## rpoBC Bifunctional DNA-directed RNA polymerase subunit beta-beta', Helicobacter pylori

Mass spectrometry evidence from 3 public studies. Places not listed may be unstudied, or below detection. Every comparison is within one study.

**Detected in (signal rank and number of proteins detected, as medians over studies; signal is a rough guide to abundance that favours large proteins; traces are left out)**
- cultured cells: no. 170 of 1100 (3 studies, 30 to 620)

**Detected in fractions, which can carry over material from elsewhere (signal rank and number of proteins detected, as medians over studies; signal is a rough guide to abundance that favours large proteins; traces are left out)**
- cultured cells, shaving supernatant: no. 42 of 800 (1 study)

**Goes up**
- shaving supernatant of live Helicobacter pylori strain J99 cells; trypsin shaving vs no trypsin, 10 min, unfixed cells: 3.7× (n=4)
- shaving supernatant of live Helicobacter pylori strain J99 cells; trypsin shaving vs no trypsin, 20 min, unfixed cells: 3.8× (n=4)
- shaving supernatant of live Helicobacter pylori strain J99 cells; trypsin shaving vs no trypsin, 30 min, unfixed cells: 3.7× (n=4)
- shaving supernatant of live Helicobacter pylori strain J99 cells; trypsin shaving vs no trypsin, 10 min, PFA-fixed cells: 1.6× (n=4)
- shaving supernatant of live Helicobacter pylori strain J99 cells; trypsin shaving vs no trypsin, 30 min, PFA-fixed cells: 1.6× (n=4)